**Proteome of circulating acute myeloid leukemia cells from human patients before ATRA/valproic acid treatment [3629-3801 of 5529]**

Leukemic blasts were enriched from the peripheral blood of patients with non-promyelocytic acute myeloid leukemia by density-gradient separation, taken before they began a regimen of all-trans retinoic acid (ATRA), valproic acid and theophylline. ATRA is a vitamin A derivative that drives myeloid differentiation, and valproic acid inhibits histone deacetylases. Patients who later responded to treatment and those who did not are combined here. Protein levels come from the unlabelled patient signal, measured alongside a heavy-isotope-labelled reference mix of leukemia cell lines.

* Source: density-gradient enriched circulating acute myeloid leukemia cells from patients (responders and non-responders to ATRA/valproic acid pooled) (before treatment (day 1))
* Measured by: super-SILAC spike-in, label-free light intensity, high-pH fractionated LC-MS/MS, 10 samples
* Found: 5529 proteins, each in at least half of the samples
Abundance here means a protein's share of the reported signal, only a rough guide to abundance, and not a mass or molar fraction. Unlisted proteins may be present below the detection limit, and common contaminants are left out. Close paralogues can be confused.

* RMND1 (Required for meiotic nuclear division protein 1 homolog) [Q9NWS8]; 7.4 ppm
* BLTP1 (Bridge-like lipid transfer protein family member 1) [Q2LD37]; 7.4 ppm, seen in 8 of 10
* GGACT (Gamma-glutamylaminecyclotransferase) [Q9BVM4]; 7.4 ppm
* NEMF (Ribosome quality control complex subunit NEMF) [O60524]; 7.4 ppm
* BPTF (Nucleosome-remodeling factor subunit BPTF) [Q12830]; 7.3 ppm
* COX20 (Cytochrome c oxidase assembly protein COX20, mitochondrial) [Q5RI15]; 7.3 ppm, seen in 9 of 10
* TMEM167A (Protein kish-A) [Q8TBQ9]; 7.3 ppm
* SORT1 (Sortilin) [Q99523]; 7.3 ppm, seen in 6 of 10
* EIF4E2 (Eukaryotic translation initiation factor 4E type 2) [O60573]; 7.3 ppm, seen in 9 of 10
* VPS28 (Vacuolar protein sorting-associated protein 28 homolog) [Q9UK41]; 7.3 ppm
* MBLAC2 (Acyl-coenzyme A thioesterase MBLAC2) [Q68D91]; 7.3 ppm
* USF2 (Upstream stimulatory factor 2) [Q15853]; 7.3 ppm
* ABCB8 (Mitochondrial potassium channel ATP-binding subunit) [Q9NUT2]; 7.3 ppm
* NLE1 (Notchless protein homolog 1) [Q9NVX2]; 7.3 ppm
* SMARCAD1 (SWI/SNF-related matrix-associated actin-dependent regulator of chromatin subfamily A containing DEAD/H box 1) [Q9H4L7]; 7.3 ppm
* LNPK (Endoplasmic reticulum junction formation protein lunapark) [Q9C0E8]; 7.3 ppm
* NELFE (Negative elongation factor E) [P18615]; 7.3 ppm
* CEBPD (CCAAT/enhancer-binding protein delta) [P49716]; 7.2 ppm, seen in 9 of 10
* RBBP6 (E3 ubiquitin-protein ligase RBBP6) [Q7Z6E9]; 7.2 ppm
* YKT6 (Synaptobrevin homolog YKT6) [O15498]; 7.2 ppm
* MAN1A1 (Mannosyl-oligosaccharide 1,2-alpha-mannosidase IA) [P33908]; 7.2 ppm
* PIN4 (Peptidyl-prolyl cis-trans isomerase NIMA-interacting 4) [Q9Y237]; 7.2 ppm, seen in 9 of 10
* UIMC1 (BRCA1-A complex subunit RAP80) [Q96RL1]; 7.2 ppm, seen in 9 of 10
* MAFG (Transcription factor MafG) [O15525]; 7.2 ppm
* CALCOCO2 (Calcium-binding and coiled-coil domain-containing protein 2) [Q13137]; 7.2 ppm, seen in 9 of 10
* SENP3 (Sentrin-specific protease 3) [Q9H4L4]; 7.2 ppm
* LRRC8C (Volume-regulated anion channel subunit LRRC8C) [Q8TDW0]; 7.2 ppm
* CD48 (CD48 antigen) [P09326]; 7.2 ppm, seen in 7 of 10
* PC (Pyruvate carboxylase, mitochondrial) [P11498]; 7.2 ppm, seen in 9 of 10
* RPUSD2 (Pseudouridylate synthase RPUSD2) [Q8IZ73]; 7.2 ppm, seen in 9 of 10
* UQCC3 (Ubiquinol-cytochrome-c reductase complex assembly factor 3) [Q6UW78]; 7.2 ppm, seen in 8 of 10
* FAM91A1 (Protein FAM91A1) [Q658Y4]; 7.2 ppm, seen in 9 of 10
* UBXN6 (UBX domain-containing protein 6) [Q9BZV1]; 7.2 ppm
* DCAF13 (DDB1- and CUL4-associated factor 13) [Q9NV06]; 7.2 ppm
* RILPL2 (RILP-like protein 2) [Q969X0]; 7.2 ppm
* PHF8 (Histone lysine demethylase PHF8) [Q9UPP1]; 7.2 ppm
* MRFAP1 (MORF4 family-associated protein 1) [Q9Y605]; 7.2 ppm
* KMT2A (Histone-lysine N-methyltransferase 2A) [Q03164]; 7.2 ppm
* MRPS14 (Small ribosomal subunit protein uS14m) [O60783]; 7.2 ppm
* BCAT1 (Branched-chain-amino-acid aminotransferase, cytosolic) [P54687]; 7.1 ppm
* CMPK2 (UMP-CMP kinase 2, mitochondrial) [Q5EBM0]; 7.1 ppm, seen in 8 of 10
* EHHADH (Peroxisomal bifunctional enzyme) [Q08426]; 7.1 ppm, seen in 9 of 10
* THNSL1 (Threonine synthase-like 1) [Q8IYQ7]; 7.1 ppm, seen in 9 of 10
* GSTM2 (Glutathione S-transferase Mu 2) [P28161]; 7.1 ppm, seen in 9 of 10
* RHBDF2 (Inactive rhomboid protein 2) [Q6PJF5]; 7.1 ppm
* MEAF6 (Chromatin modification-related protein MEAF6) [Q9HAF1]; 7.1 ppm
* TBC1D13 (TBC1 domain family member 13) [Q9NVG8]; 7.1 ppm
* PTER (N-acetyltaurine hydrolase) [Q96BW5]; 7.1 ppm
* CNOT3 (CCR4-NOT transcription complex subunit 3) [O75175]; 7.1 ppm
* RIN3 (Ras and Rab interactor 3) [Q8TB24]; 7.1 ppm
* ZNF574 (Zinc finger protein 574) [Q6ZN55]; 7.1 ppm, seen in 9 of 10
* UBE2V2 (Ubiquitin-conjugating enzyme E2 variant 2) [Q15819]; 7.1 ppm, seen in 9 of 10
* COMMD5 (COMM domain-containing protein 5) [Q9GZQ3]; 7 ppm
* TMPPE (Transmembrane protein with metallophosphoesterase domain) [Q6ZT21]; 7 ppm
* EFR3A (Protein EFR3 homolog A) [Q14156]; 7 ppm
* GIMAP8 (GTPase IMAP family member 8) [Q8ND71]; 7 ppm
* ERI1 (3'-5' exoribonuclease 1) [Q8IV48]; 7 ppm
* CLU (Clusterin) [P10909]; 7 ppm, seen in 9 of 10
* NFYA (Nuclear transcription factor Y subunit alpha) [P23511]; 7 ppm, seen in 6 of 10
* DDX3Y (ATP-dependent RNA helicase DDX3Y) [O15523]; 7 ppm
* DCAF1 (DDB1- and CUL4-associated factor 1) [Q9Y4B6]; 7 ppm
* CRELD1 (Protein disulfide isomerase CRELD1) [Q96HD1]; 7 ppm
* IKBKG (NF-kappa-B essential modulator) [Q9Y6K9]; 7 ppm
* PUS7 (Pseudouridylate synthase 7 homolog) [Q96PZ0]; 7 ppm
* ALCAM (CD166 antigen) [Q13740]; 7 ppm
* UBASH3B (Ubiquitin-associated and SH3 domain-containing protein B) [Q8TF42]; 7 ppm, seen in 9 of 10
* PRKAB1 (5'-AMP-activated protein kinase subunit beta-1) [Q9Y478]; 7 ppm, seen in 9 of 10
* STX16 (Syntaxin-16) [O14662]; 7 ppm
* ZZEF1 (Zinc finger ZZ-type and EF-hand domain-containing protein 1) [O43149]; 6.9 ppm
* FHOD1 (FH1/FH2 domain-containing protein 1) [Q9Y613]; 6.9 ppm
* TIMMDC1 (Complex I assembly factor TIMMDC1, mitochondrial) [Q9NPL8]; 6.9 ppm, seen in 9 of 10
* FADD (FAS-associated death domain protein) [Q13158]; 6.9 ppm
* FBXO7 (F-box only protein 7) [Q9Y3I1]; 6.9 ppm
* ABCF3 (ATP-binding cassette sub-family F member 3) [Q9NUQ8]; 6.9 ppm
* POLR3H (DNA-directed RNA polymerase III subunit RPC8) [Q9Y535]; 6.9 ppm, seen in 8 of 10
* GNPNAT1 (Glucosamine 6-phosphate N-acetyltransferase) [Q96EK6]; 6.9 ppm, seen in 8 of 10
* DDX20 (Probable ATP-dependent RNA helicase DDX20) [Q9UHI6]; 6.8 ppm
* WASH3P/WASH2P/WASHC1 (Putative WAS protein family homolog 3) [C4AMC7]; 6.8 ppm, seen in 9 of 10
* NCOR2 (Nuclear receptor corepressor 2) [Q9Y618]; 6.8 ppm
* PARP9 (Protein mono-ADP-ribosyltransferase PARP9) [Q8IXQ6]; 6.8 ppm, seen in 7 of 10
* CDK2 (Cyclin-dependent kinase 2) [P24941]; 6.8 ppm
* METTL9 (Protein-L-histidine N-pros-methyltransferase) [Q9H1A3]; 6.8 ppm, seen in 8 of 10
* ANAPC5 (Anaphase-promoting complex subunit 5) [Q9UJX4]; 6.8 ppm
* PCIF1 (mRNA (2'-O-methyladenosine-N(6)-)-methyltransferase) [Q9H4Z3]; 6.8 ppm
* FAM32A (Protein FAM32A) [Q9Y421]; 6.8 ppm
* FGFR1OP2 (FGFR1 oncogene partner 2) [Q9NVK5]; 6.8 ppm, seen in 9 of 10
* SMG1 (Serine/threonine-protein kinase SMG1) [Q96Q15]; 6.8 ppm, seen in 9 of 10
* ITPR3 (Inositol 1,4,5-trisphosphate-gated calcium channel ITPR3) [Q14573]; 6.8 ppm
* EMC4 (ER membrane protein complex subunit 4) [Q5J8M3]; 6.7 ppm
* CLUH (Clustered mitochondria protein homolog) [O75153]; 6.7 ppm
* PSTPIP2 (Proline-serine-threonine phosphatase-interacting protein 2) [Q9H939]; 6.7 ppm, seen in 8 of 10
* FAM114A2 (Protein FAM114A2) [Q9NRY5]; 6.7 ppm
* NHLRC2 (NHL repeat-containing protein 2) [Q8NBF2]; 6.7 ppm, seen in 9 of 10
* DMXL2 (DmX-like protein 2) [Q8TDJ6]; 6.7 ppm, seen in 8 of 10
* INTS6 (Integrator complex subunit 6) [Q9UL03]; 6.7 ppm
* APAF1 (Apoptotic protease-activating factor 1) [O14727]; 6.7 ppm, seen in 9 of 10
* BAZ2A (Bromodomain adjacent to zinc finger domain protein 2A) [Q9UIF9]; 6.7 ppm
* SBF1 (Myotubularin-related protein 5) [O95248]; 6.7 ppm
* SIKE1 (Suppressor of IKBKE 1) [Q9BRV8]; 6.7 ppm
* CAMP (Cathelicidin antimicrobial peptide) [P49913]; 6.7 ppm, seen in 6 of 10
* UQCC4 (Ubiquinol-cytochrome c reductase complex assembly factor 4) [Q4G0I0]; 6.7 ppm, seen in 8 of 10
* ARID4A (AT-rich interactive domain-containing protein 4A) [P29374]; 6.6 ppm
* UBE2L6 (Ubiquitin/ISG15-conjugating enzyme E2 L6) [O14933]; 6.6 ppm, seen in 6 of 10
* NR3C1 (Glucocorticoid receptor) [P04150]; 6.6 ppm
* CD300LF (CMRF35-like molecule 1) [Q8TDQ1]; 6.6 ppm, seen in 5 of 10
* MAZ (Myc-associated zinc finger protein) [P56270]; 6.6 ppm
* DOK1 (Docking protein 1) [Q99704]; 6.6 ppm
* EPN1 (Epsin-1) [Q9Y6I3]; 6.6 ppm
* MCM3AP (Germinal-center associated nuclear protein) [O60318]; 6.6 ppm
* FAM3C (Protein FAM3C) [Q92520]; 6.6 ppm
* DEFA4 (Defensin alpha 4) [P12838]; 6.6 ppm, seen in 6 of 10
* CMTM6 (CKLF-like MARVEL transmembrane domain-containing protein 6) [Q9NX76]; 6.6 ppm, seen in 7 of 10
* ING5 (Inhibitor of growth protein 5) [Q8WYH8]; 6.6 ppm
* PARP4 (Protein mono-ADP-ribosyltransferase PARP4) [Q9UKK3]; 6.6 ppm
* SUPT4H1 (Transcription elongation factor SPT4) [P63272]; 6.6 ppm
* PTPN23 (Tyrosine-protein phosphatase non-receptor type 23) [Q9H3S7]; 6.6 ppm
* BLOC1S6 (Biogenesis of lysosome-related organelles complex 1 subunit 6) [Q9UL45]; 6.6 ppm
* VRK3 (Serine/threonine-protein kinase VRK3) [Q8IV63]; 6.6 ppm
* SIAE (Sialate O-acetylesterase) [Q9HAT2]; 6.6 ppm, seen in 8 of 10
* FYCO1 (FYVE and coiled-coil domain-containing protein 1) [Q9BQS8]; 6.5 ppm, seen in 7 of 10
* SAMD9 (Sterile alpha motif domain-containing protein 9) [Q5K651]; 6.5 ppm
* GFM2 (Ribosome-releasing factor 2, mitochondrial) [Q969S9]; 6.5 ppm
* CENPF (Centromere protein F) [P49454]; 6.5 ppm, seen in 7 of 10
* LRRC8D (Volume-regulated anion channel subunit LRRC8D) [Q7L1W4]; 6.5 ppm
* GTF3C5 (General transcription factor 3C polypeptide 5) [Q9Y5Q8]; 6.5 ppm
* COG3 (Conserved oligomeric Golgi complex subunit 3) [Q96JB2]; 6.5 ppm
* NFE2 (Transcription factor NF-E2 45 kDa subunit) [Q16621]; 6.5 ppm, seen in 7 of 10
* ISYNA1 (Inositol-3-phosphate synthase 1) [Q9NPH2]; 6.5 ppm, seen in 9 of 10
* FOXK1 (Forkhead box protein K1) [P85037]; 6.5 ppm
* CPSF4 (Cleavage and polyadenylation specificity factor subunit 4) [O95639]; 6.5 ppm
* DIP2B (Disco-interacting protein 2 homolog B) [Q9P265]; 6.5 ppm, seen in 9 of 10
* PIK3C3 (Phosphatidylinositol 3-kinase catalytic subunit type 3) [Q8NEB9]; 6.5 ppm
* DNASE2 (Deoxyribonuclease-2-alpha) [O00115]; 6.5 ppm
* HS1BP3 (HCLS1-binding protein 3) [Q53T59]; 6.5 ppm, seen in 8 of 10
* MRPS18C (Small ribosomal subunit protein bS18m) [Q9Y3D5]; 6.5 ppm, seen in 9 of 10
* RAB34 (Ras-related protein Rab-34) [Q9BZG1]; 6.4 ppm, seen in 9 of 10
* UBL4A (Ubiquitin-like protein 4A) [P11441]; 6.4 ppm
* PDCL3 (Phosducin-like protein 3) [Q9H2J4]; 6.4 ppm
* LDB1 (LIM domain-binding protein 1) [Q86U70]; 6.4 ppm, seen in 7 of 10
* PRXL2A (Peroxiredoxin-like 2A) [Q9BRX8]; 6.4 ppm, seen in 7 of 10
* XPA (DNA repair protein complementing XP-A cells) [P23025]; 6.4 ppm
* RINT1 (RAD50-interacting protein 1) [Q6NUQ1]; 6.4 ppm
* FTO (Alpha-ketoglutarate-dependent dioxygenase FTO) [Q9C0B1]; 6.4 ppm
* WNK1 (Serine/threonine-protein kinase WNK1) [Q9H4A3]; 6.4 ppm
* NAA50 (N-alpha-acetyltransferase 50) [Q9GZZ1]; 6.4 ppm
* BRD8 (Bromodomain-containing protein 8) [Q9H0E9]; 6.4 ppm
* EPS8 (Epidermal growth factor receptor kinase substrate 8) [Q12929]; 6.4 ppm, seen in 8 of 10
* ANAPC1 (Anaphase-promoting complex subunit 1) [Q9H1A4]; 6.4 ppm
* CIAPIN1 (Anamorsin) [Q6FI81]; 6.4 ppm
* TIMM10B (Mitochondrial import inner membrane translocase subunit Tim10 B) [Q9Y5J6]; 6.4 ppm
* PACS1 (Phosphofurin acidic cluster sorting protein 1) [Q6VY07]; 6.4 ppm
* ACTR10 (Actin-related protein 10) [Q9NZ32]; 6.4 ppm
* BNIP2 (BCL2/adenovirus E1B 19 kDa protein-interacting protein 2) [Q12982]; 6.4 ppm
* MRGBP (MRG/MORF4L-binding protein) [Q9NV56]; 6.4 ppm, seen in 8 of 10
* MAN1A2 (Mannosyl-oligosaccharide 1,2-alpha-mannosidase IB) [O60476]; 6.4 ppm
* SH3GL1 (Endophilin-A2) [Q99961]; 6.4 ppm
* HACD4 (Very-long-chain (3R)-3-hydroxyacyl-CoA dehydratase 4) [Q5VWC8]; 6.3 ppm
* RPP40 (Ribonuclease P protein subunit p40) [O75818]; 6.3 ppm
* TRAPPC11 (Trafficking protein particle complex subunit 11) [Q7Z392]; 6.3 ppm
* CLCC1 (Chloride channel CLIC-like protein 1) [Q96S66]; 6.3 ppm, seen in 9 of 10
* FAAH (Fatty-acid amide hydrolase 1) [O00519]; 6.3 ppm, seen in 6 of 10
* TOMM20 (Mitochondrial import receptor subunit TOM20 homolog) [Q15388]; 6.3 ppm, seen in 9 of 10
* BICD2 (Protein bicaudal D homolog 2) [Q8TD16]; 6.3 ppm
* DSTN (Destrin) [P60981]; 6.3 ppm
* ICAM2 (Intercellular adhesion molecule 2) [P13598]; 6.3 ppm, seen in 8 of 10
* ADI1 (Acireductone dioxygenase) [Q9BV57]; 6.3 ppm, seen in 9 of 10
* IRF2BP1 (Interferon regulatory factor 2-binding protein 1) [Q8IU81]; 6.3 ppm
* SERPINC1 (Antithrombin-III) [P01008]; 6.3 ppm, seen in 8 of 10
* MRPL55 (Large ribosomal subunit protein mL55) [Q7Z7F7]; 6.3 ppm
* CLK3 (Dual specificity protein kinase CLK3) [P49761]; 6.3 ppm
* MX2 (Interferon-induced GTP-binding protein Mx2) [P20592]; 6.3 ppm, seen in 8 of 10
* FRYL (Protein furry homolog-like) [O94915]; 6.3 ppm
* SUDS3 (Sin3 histone deacetylase corepressor complex component SDS3) [Q9H7L9]; 6.3 ppm